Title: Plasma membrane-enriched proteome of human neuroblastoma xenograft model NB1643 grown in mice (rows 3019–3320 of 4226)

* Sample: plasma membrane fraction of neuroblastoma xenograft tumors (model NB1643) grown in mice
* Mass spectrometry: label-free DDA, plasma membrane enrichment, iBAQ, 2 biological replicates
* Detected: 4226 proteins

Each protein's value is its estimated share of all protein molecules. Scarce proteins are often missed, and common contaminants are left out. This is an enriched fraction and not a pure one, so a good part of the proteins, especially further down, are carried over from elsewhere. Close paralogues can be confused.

* TBC1D24  6.5 ppm, annotated in: cell membrane and cytoplasm
* C6orf89  6.5 ppm, annotated in: Golgi and midbody
* TPP1  6.5 ppm, annotated in: lysosome and melanosome
* EHBP1  6.5 ppm, annotated in: cytoplasm and membrane
* ZC3HAV1  6.5 ppm, annotated in: cytoplasm and nucleus
* CD58  6.5 ppm, seen in 1 of 2, annotated in: cell membrane
* CLCN7  6.5 ppm, annotated in: lysosome
* SLC6A11  6.5 ppm, annotated in: cell membrane
* TSEN34  6.5 ppm, seen in 1 of 2, annotated in: nucleus and nucleolus
* DDX19B  6.5 ppm, annotated in: cytoplasm and nucleus
* LGALS3BP  6.4 ppm, annotated in: secreted and extracellular space
* OSBPL9  6.4 ppm, seen in 1 of 2, annotated in: late endosome membrane and Golgi
* EXD2  6.4 ppm, annotated in: mitochondrion and nucleus
* RECQL  6.4 ppm, annotated in: nucleus
* NCAPH  6.4 ppm, annotated in: nucleus and cytoplasm
* POLR2B  6.4 ppm, annotated in: nucleus
* EXOSC1  6.4 ppm, annotated in: nucleus and nucleolus
* CMSS1  6.4 ppm, seen in 1 of 2
* GRWD1  6.4 ppm, annotated in: nucleus and nucleolus
* LRRN1  6.4 ppm, annotated in: membrane
* FN3KRP  6.4 ppm, seen in 1 of 2
* RAD50  6.4 ppm, annotated in: nucleus and chromosome
* ERC1  6.4 ppm, annotated in: cytoplasm and cytoskeleton
* MRPL17  6.4 ppm, annotated in: mitochondrion
* PDXDC1  6.4 ppm
* PPP6R2  6.3 ppm, annotated in: cytoplasm
* EFL1  6.3 ppm
* WDR91  6.3 ppm, annotated in: early endosome membrane and late endosome membrane
* UBE2E2  6.3 ppm
* VPS16  6.3 ppm, annotated in: late endosome membrane and lysosome
* RNF167  6.3 ppm, seen in 1 of 2, annotated in: lysosome and endosome membrane
* CDV3  6.3 ppm, annotated in: cytoplasm
* ACADVL  6.3 ppm, annotated in: mitochondrion
* NXN  6.3 ppm, annotated in: cytoplasm and cytosol
* WDR18  6.3 ppm, seen in 1 of 2, annotated in: nucleus and nucleolus
* ATG5  6.3 ppm, seen in 1 of 2, annotated in: cytoplasm and preautophagosomal structure membrane
* GRK5  6.3 ppm, annotated in: cytoplasm and nucleus
* RELA  6.2 ppm, annotated in: nucleus and cytoplasm
* MAPRE3  6.2 ppm, seen in 1 of 2, annotated in: cytoplasm and cytoskeleton
* CDKN2AIPNL  6.2 ppm, seen in 1 of 2
* ERCC1  6.2 ppm, annotated in: nucleus and cytoplasm
* TRMT61A  6.2 ppm, annotated in: nucleus
* MGRN1  6.2 ppm, annotated in: early endosome and cytoplasm
* NIPA2  6.2 ppm, seen in 1 of 2, annotated in: cell membrane and early endosome
* GPN3  6.2 ppm, seen in 1 of 2
* FAM234B  6.2 ppm, annotated in: membrane and Golgi
* SMARCD1  6.1 ppm, annotated in: nucleus
* TTC4  6.1 ppm, annotated in: nucleus and nucleoplasm
* MPRIP  6.1 ppm, annotated in: cytoplasm and cytoskeleton
* NELL2  6.1 ppm, annotated in: secreted
* ARMC1  6.1 ppm, seen in 1 of 2, annotated in: cytoplasm and mitochondrion
* PTPRN2  6.1 ppm, annotated in: cytoplasmic vesicle and secretory vesicle membrane
* SCARB1  6.1 ppm, annotated in: cell membrane and membrane
* NLN  6.1 ppm, annotated in: mitochondrion and cytoplasm
* RAB24  6.1 ppm, seen in 1 of 2, annotated in: cytoplasm and cytosol
* ARHGAP35  6.1 ppm, annotated in: cytoplasm and cytoskeleton
* SLC8A1  6.1 ppm, annotated in: cell membrane
* CUL4A  6.1 ppm
* STAT3  6.1 ppm, annotated in: cytoplasm and nucleus
* SUOX  6.1 ppm, seen in 1 of 2, annotated in: mitochondrion
* NELFE  6.1 ppm, annotated in: nucleus and chromosome
* ZYX  6.1 ppm, annotated in: cytoplasm and cytoskeleton
* RTN4RL2  6 ppm, annotated in: cell membrane and membrane raft
* NCAPD2  6 ppm, annotated in: nucleus and cytoplasm
* TRIM25  6 ppm, annotated in: cytoplasm and stress granule
* DPCD  6 ppm, seen in 1 of 2
* DCXR  6 ppm, annotated in: membrane
* LIPA  6 ppm, seen in 1 of 2, annotated in: lysosome
* ATXN2L  6 ppm, annotated in: membrane and cytoplasm
* PLEKHA6  6 ppm
* BRSK2  6 ppm, annotated in: cytoplasm and cytoskeleton
* EIF4EBP2  6 ppm, annotated in: cytoplasm and nucleus
* ABTB3  6 ppm, annotated in: membrane
* ATG9A  5.9 ppm, annotated in: preautophagosomal structure membrane and cytoplasmic vesicle
* UROD  5.9 ppm, seen in 1 of 2, annotated in: cytoplasm and cytosol
* MPC2  5.9 ppm, seen in 1 of 2, annotated in: mitochondrion
* CLPP  5.9 ppm, seen in 1 of 2, annotated in: mitochondrion
* PITPNA  5.9 ppm, annotated in: cytoplasm and nucleus
* GYG1  5.9 ppm, seen in 1 of 2, annotated in: cytoplasm and nucleus
* VCL  5.9 ppm, annotated in: cell membrane and cell junction
* ARL2BP  5.9 ppm, seen in 1 of 2, annotated in: cytoplasm and mitochondrion
* UTP20  5.9 ppm, seen in 1 of 2, annotated in: nucleus and nucleolus
* RPRD1B  5.9 ppm, seen in 1 of 2, annotated in: nucleus
* UCK2  5.9 ppm, seen in 1 of 2
* PCCB  5.9 ppm, annotated in: mitochondrion
* METAP1  5.9 ppm, annotated in: cytoplasm
* CDC5L  5.9 ppm, annotated in: nucleus and cytoplasm
* TERF2IP  5.9 ppm, annotated in: nucleus and cytoplasm
* ARMH3  5.9 ppm, annotated in: Golgi and cytoplasm
* HERC4  5.8 ppm, annotated in: cytoplasm and cytosol
* ARFIP2  5.8 ppm, annotated in: Golgi
* USP39  5.8 ppm, seen in 1 of 2, annotated in: nucleus
* TOX4  5.8 ppm, annotated in: nucleus and chromosome
* CACNB3  5.8 ppm, annotated in: cytoplasm
* RHOBTB3  5.8 ppm, annotated in: Golgi
* TCAF1  5.8 ppm, annotated in: cell membrane
* ARIH2  5.8 ppm, annotated in: nucleus and cytoplasm
* MSH2  5.8 ppm, annotated in: nucleus and chromosome
* TYW1  5.8 ppm
* CCER2  5.8 ppm, annotated in: secreted
* ARHGEF12  5.8 ppm, annotated in: cytoplasm and membrane
* ABHD14A  5.7 ppm, annotated in: cytoplasm and membrane
* TRIM9  5.7 ppm, seen in 1 of 2, annotated in: cytoplasm and cell projection
* LDB1  5.7 ppm, seen in 1 of 2, annotated in: nucleus
* HS1BP3  5.7 ppm, seen in 1 of 2
* TRIM2  5.7 ppm, annotated in: cytoplasm
* POLR2C  5.7 ppm, annotated in: nucleus
* ZDHHC17  5.7 ppm, annotated in: Golgi and cytoplasmic vesicle membrane
* NHEJ1  5.7 ppm, seen in 1 of 2, annotated in: nucleus and chromosome
* BABAM2  5.6 ppm, seen in 1 of 2, annotated in: cytoplasm and nucleus
* GDE1  5.6 ppm, annotated in: cell membrane and cytoplasmic vesicle membrane
* GSN  5.6 ppm, annotated in: cytoplasm and cytoskeleton
* ADNP  5.6 ppm, annotated in: nucleus and chromosome
* GLTP  5.6 ppm, seen in 1 of 2, annotated in: cytoplasm
* CPN1  5.6 ppm, annotated in: secreted and extracellular space
* SLC25A19  5.6 ppm, annotated in: mitochondrion
* LMF1  5.6 ppm, seen in 1 of 2, annotated in: endoplasmic reticulum
* PCM1  5.6 ppm, annotated in: cytoplasm and cytoskeleton
* EGLN1  5.6 ppm, annotated in: cytoplasm and nucleus
* EEPD1  5.5 ppm, seen in 1 of 2
* BCAR1  5.5 ppm, annotated in: cell junction and focal adhesion
* RIPOR1  5.5 ppm, annotated in: cytoplasm and Golgi
* PDK1  5.5 ppm, annotated in: mitochondrion
* MRPL49  5.5 ppm, seen in 1 of 2, annotated in: mitochondrion
* MAN2B1  5.5 ppm, annotated in: lysosome
* PELO  5.5 ppm, annotated in: cytoplasm
* SBF1  5.5 ppm, annotated in: cytoplasm and perinuclear region
* LSG1  5.4 ppm, annotated in: cytoplasm and endoplasmic reticulum
* EIF2A  5.4 ppm
* GABRA3  5.4 ppm, annotated in: postsynaptic cell membrane and cell membrane
* CHCHD4  5.4 ppm, seen in 1 of 2, annotated in: mitochondrion
* NEFM  5.4 ppm, annotated in: cytoplasm and cytoskeleton
* ILK  5.4 ppm, annotated in: cell junction and focal adhesion
* DNAJC12  5.3 ppm, seen in 1 of 2, annotated in: cytoplasm
* CDH20  5.3 ppm, seen in 1 of 2, annotated in: cell membrane
* NHLRC2  5.3 ppm, annotated in: cytoplasm and cytosol
* SETD3  5.3 ppm, annotated in: cytoplasm and nucleus
* TMCC1  5.3 ppm, annotated in: endoplasmic reticulum
* RPRD1A  5.3 ppm, seen in 1 of 2, annotated in: nucleus
* HADH  5.3 ppm, seen in 1 of 2, annotated in: mitochondrion
* FAM114A2  5.3 ppm
* TMEM131L  5.3 ppm, seen in 1 of 2, annotated in: cell membrane and cytoplasm
* SETDB1  5.3 ppm, seen in 1 of 2, annotated in: nucleus and cytoplasm
* HTT  5.3 ppm, annotated in: cytoplasm and nucleus
* FAM171B  5.3 ppm, annotated in: cytoplasmic granule and membrane
* AGAP1  5.3 ppm, annotated in: cytoplasm
* CTPS2  5.3 ppm
* SMARCD2  5.2 ppm, seen in 1 of 2, annotated in: nucleus
* SCARF2  5.2 ppm, seen in 1 of 2, annotated in: membrane
* SMAD4  5.2 ppm, annotated in: cytoplasm and nucleus
* THUMPD3  5.2 ppm, annotated in: cytoplasm
* HNRNPF  5.2 ppm, seen in 1 of 2, annotated in: nucleus and nucleoplasm
* MYOF  5.2 ppm, annotated in: cell membrane and nucleus
* SNAP47  5.2 ppm, annotated in: endomembrane system and cytoplasm
* SNRPN/SNRPB  5.2 ppm, annotated in: nucleus
* CLSTN3  5.2 ppm, annotated in: postsynaptic cell membrane and endoplasmic reticulum
* DLK1  5.2 ppm, seen in 1 of 2, annotated in: membrane and cytoplasm
* IPO8  5.2 ppm, seen in 1 of 2, annotated in: cytoplasm and nucleus
* MRE11  5.2 ppm, annotated in: nucleus and chromosome
* BTN3A3/BTN3A2  5.2 ppm, seen in 1 of 2, annotated in: cell membrane
* AGFG1  5.1 ppm, annotated in: nucleus and cytoplasmic vesicle
* MCRIP1  5.1 ppm, seen in 1 of 2, annotated in: nucleus and cytoplasm
* AKR7A2/AKR7L  5.1 ppm, seen in 1 of 2, annotated in: mitochondrion and Golgi
* CBFB  5.1 ppm, seen in 1 of 2, annotated in: nucleus
* CDKN2AIP  5.1 ppm, annotated in: nucleus and nucleoplasm
* MTCL1  5.1 ppm, annotated in: lateral cell membrane and apical cell membrane
* PCDHB8  5.1 ppm, seen in 1 of 2, annotated in: cell membrane
* COQ8A  5.1 ppm, seen in 1 of 2, annotated in: mitochondrion
* CRK  5.1 ppm, annotated in: cytoplasm and cell membrane
* INSR  5.1 ppm, annotated in: cell membrane and late endosome
* TMX2  5.1 ppm, seen in 1 of 2, annotated in: endoplasmic reticulum and mitochondrion
* WRNIP1  5.1 ppm, annotated in: nucleus and cytoplasm
* SREBF2  5.1 ppm, annotated in: endoplasmic reticulum and Golgi
* COLEC12  5.1 ppm, annotated in: membrane
* KCTD12  5.1 ppm, seen in 1 of 2, annotated in: presynaptic cell membrane and postsynaptic cell membrane
* SMARCAD1  5.1 ppm, annotated in: nucleus and chromosome
* CDK16  5.1 ppm, annotated in: cytoplasm and cytoplasmic vesicle
* AP3S2  5.1 ppm, seen in 1 of 2, annotated in: Golgi and cytoplasmic vesicle membrane
* TMEM209  5.1 ppm, seen in 1 of 2, annotated in: membrane and nucleus
* STXBP5L  5 ppm, annotated in: cytoplasm and cell membrane
* EXOSC7  5 ppm, seen in 1 of 2, annotated in: nucleus and nucleolus
* ATG7  5 ppm, annotated in: cytoplasm and preautophagosomal structure
* EBNA1BP2  5 ppm, seen in 1 of 2, annotated in: nucleus and nucleolus
* TIMP3  5 ppm, seen in 1 of 2, annotated in: secreted and extracellular space
* NUDCD2  5 ppm, seen in 1 of 2, annotated in: chromosome and centromere
* MYH14  5 ppm
* HAX1  5 ppm, seen in 1 of 2, annotated in: mitochondrion and endoplasmic reticulum
* FOXK2  5 ppm, annotated in: nucleus and cytoplasm
* COMMD4  5 ppm, seen in 1 of 2, annotated in: cytoplasm and nucleus
* SLC25A14  5 ppm, seen in 1 of 2, annotated in: mitochondrion
* FLYWCH2  5 ppm, seen in 1 of 2
* POLR1C  5 ppm, seen in 1 of 2, annotated in: nucleus and nucleolus
* IFT56  5 ppm, seen in 1 of 2, annotated in: cell projection and cilium
* PPP1R8  5 ppm, seen in 1 of 2, annotated in: nucleus and cytoplasm
* MAGT1  5 ppm, seen in 1 of 2, annotated in: cell membrane and endoplasmic reticulum
* UBA6  5 ppm
* CNOT3  4.9 ppm, annotated in: cytoplasm and nucleus
* SOAT1  4.9 ppm, annotated in: endoplasmic reticulum
* MLF2  4.9 ppm, seen in 1 of 2, annotated in: cytoplasm and nucleus
* ARRB1  4.9 ppm, annotated in: cytoplasm and nucleus
* SH3PXD2B  4.9 ppm, annotated in: cytoplasm and cell projection
* MIA2  4.9 ppm, annotated in: endoplasmic reticulum
* MTHFD1L  4.9 ppm, annotated in: mitochondrion
* PMEL  4.9 ppm, seen in 1 of 2, annotated in: endoplasmic reticulum and Golgi
* RELCH  4.9 ppm, annotated in: recycling endosome and Golgi
* RAB34  4.9 ppm, annotated in: cytoplasm and Golgi
* OXCT1  4.9 ppm, annotated in: mitochondrion
* CSNK1G1  4.9 ppm, seen in 1 of 2, annotated in: cytoplasm
* FSD1L  4.9 ppm
* NUDCD3  4.9 ppm
* LAS1L  4.9 ppm, annotated in: nucleus and nucleolus
* ZDHHC5  4.9 ppm, annotated in: cell membrane and synapse
* PRCC  4.9 ppm, annotated in: nucleus
* AHNAK  4.9 ppm, annotated in: nucleus
* RSL1D1  4.9 ppm, seen in 1 of 2, annotated in: nucleus and nucleolus
* COL6A1  4.8 ppm, annotated in: secreted and extracellular space
* POGLUT3  4.8 ppm, annotated in: endoplasmic reticulum
* NCAN  4.8 ppm, annotated in: secreted
* CAMSAP2  4.8 ppm, annotated in: cytoplasm and cytoskeleton
* OCRL  4.8 ppm, annotated in: cytoplasmic vesicle and phagosome membrane
* APBB1  4.8 ppm, annotated in: cell membrane and cytoplasm
* COQ5  4.8 ppm, seen in 1 of 2, annotated in: mitochondrion
* MRPS35  4.8 ppm, seen in 1 of 2, annotated in: mitochondrion
* MTFR1L  4.8 ppm, annotated in: mitochondrion
* CMTR1  4.8 ppm, annotated in: nucleus
* KATNB1  4.8 ppm, seen in 1 of 2, annotated in: cytoplasm and cytoskeleton
* POLN  4.8 ppm, annotated in: nucleus
* GRPEL1  4.8 ppm, seen in 1 of 2, annotated in: mitochondrion
* ABCB7  4.8 ppm, annotated in: mitochondrion
* KLC2  4.7 ppm, annotated in: cytoplasm and cytoskeleton
* MTREX  4.7 ppm, annotated in: nucleus and nucleoplasm
* DST  4.7 ppm, annotated in: cytoplasm and cytoskeleton
* KIAA2013  4.7 ppm, annotated in: membrane
* DVL2  4.7 ppm, annotated in: cell membrane and cytoplasm
* SERPINF1  4.7 ppm, seen in 1 of 2, annotated in: secreted and melanosome
* SPTBN4  4.7 ppm, seen in 1 of 2, annotated in: cytoplasm and cytoskeleton
* TMEM63C  4.7 ppm, annotated in: endoplasmic reticulum and cell membrane
* COPS7A  4.7 ppm, seen in 1 of 2, annotated in: cytoplasm and nucleus
* COA1  4.7 ppm, seen in 1 of 2, annotated in: mitochondrion
* DHTKD1  4.7 ppm, annotated in: mitochondrion
* ZCCHC3  4.7 ppm, annotated in: cytoplasm
* DNPH1  4.7 ppm, seen in 1 of 2, annotated in: cytoplasm and nucleus
* MAB21L2  4.7 ppm, annotated in: nucleus and cytoplasm
* GM2A  4.7 ppm, seen in 1 of 2, annotated in: lysosome
* SGCE  4.7 ppm, annotated in: cell membrane and sarcolemma
* ARRB2  4.6 ppm, seen in 1 of 2, annotated in: cytoplasm and nucleus
* HEATR3  4.6 ppm
* CLN3  4.6 ppm, seen in 1 of 2, annotated in: lysosome and late endosome
* DIS3  4.6 ppm, annotated in: cytoplasm and nucleus
* P2RX7  4.6 ppm, annotated in: cell membrane
* SNX11  4.6 ppm, seen in 1 of 2, annotated in: cell membrane and endosome
* TOM1L2  4.6 ppm
* ADD3  4.6 ppm, annotated in: cytoplasm and cytoskeleton
* PLXNB1  4.6 ppm, annotated in: cell membrane and secreted
* EXOSC9  4.5 ppm, seen in 1 of 2, annotated in: cytoplasm and nucleus
* USP10  4.5 ppm, annotated in: cytoplasm and nucleus
* IGF2BP3  4.5 ppm, annotated in: nucleus and cytoplasm
* LTA4H  4.5 ppm, annotated in: cytoplasm
* CNST  4.5 ppm, annotated in: cell membrane and Golgi
* ABCF3  4.5 ppm
* PDCD4  4.5 ppm, annotated in: nucleus and cytoplasm
* DNASE1L1  4.5 ppm, seen in 1 of 2, annotated in: endoplasmic reticulum
* KXD1  4.5 ppm, seen in 1 of 2, annotated in: lysosome
* SYAP1  4.5 ppm, seen in 1 of 2, annotated in: cytoplasm and perinuclear region
* SEC24B  4.5 ppm, annotated in: cytoplasmic vesicle and copii-coated vesicle membrane
* LAMB1  4.5 ppm, annotated in: secreted and extracellular space
* STRN3  4.4 ppm, seen in 1 of 2, annotated in: cytoplasm and membrane
* HAGH  4.4 ppm, annotated in: mitochondrion and cytoplasm
* MICU1  4.4 ppm, annotated in: mitochondrion
* EHD2  4.4 ppm, annotated in: cell membrane and membrane
* NCOA7  4.4 ppm, annotated in: nucleus
* SF3A2  4.4 ppm, seen in 1 of 2, annotated in: nucleus
* THSD7A  4.4 ppm, annotated in: cell membrane and cell projection
* PPP1R2B/PPP1R2  4.4 ppm, seen in 1 of 2
* NAXD  4.4 ppm, seen in 1 of 2, annotated in: mitochondrion
* ALDH5A1  4.4 ppm, annotated in: mitochondrion
* OGFR  4.4 ppm, annotated in: cytoplasm and nucleus
* PPM1B  4.4 ppm, annotated in: cytoplasm and cytosol
* ELAVL2  4.4 ppm, seen in 1 of 2
* EIF4B  4.4 ppm
* CYFIP2  4.4 ppm, annotated in: cytoplasm and nucleus
* EIF5  4.3 ppm, annotated in: cytoplasm
* EIF5B  4.3 ppm, annotated in: cytoplasm
* MEX3A  4.3 ppm, annotated in: cytoplasm and nucleus
* HPCAL4  4.3 ppm, seen in 1 of 2
* PEX19  4.3 ppm, annotated in: cytoplasm and peroxisome
* DCK  4.3 ppm, seen in 1 of 2, annotated in: nucleus
* HBS1L  4.3 ppm, annotated in: cytoplasm
* VPS18  4.3 ppm, annotated in: late endosome membrane and lysosome
* IRF2BPL  4.3 ppm, annotated in: nucleus
* SRGAP2  4.3 ppm, annotated in: cell membrane and cell projection
* TK1  4.3 ppm, seen in 1 of 2, annotated in: cytoplasm
* MTMR1  4.3 ppm, seen in 1 of 2, annotated in: cell membrane and cytoplasm
* SMYD5  4.3 ppm, seen in 1 of 2, annotated in: cytoplasm
* DPF2  4.3 ppm, seen in 1 of 2, annotated in: nucleus and cytoplasm
* JAK1  4.2 ppm, annotated in: endomembrane system
* CPNE8  4.2 ppm, seen in 1 of 2
* DNAJB4  4.2 ppm, seen in 1 of 2, annotated in: cytoplasm and cell membrane
* NT5C2  4.2 ppm, seen in 1 of 2, annotated in: cytoplasm and cytosol
* SORBS2  4.2 ppm, annotated in: cytoplasm and perinuclear region
* RPS6KA3  4.2 ppm, seen in 1 of 2, annotated in: nucleus and cytoplasm
* BABAM1  4.2 ppm, annotated in: cytoplasm and nucleus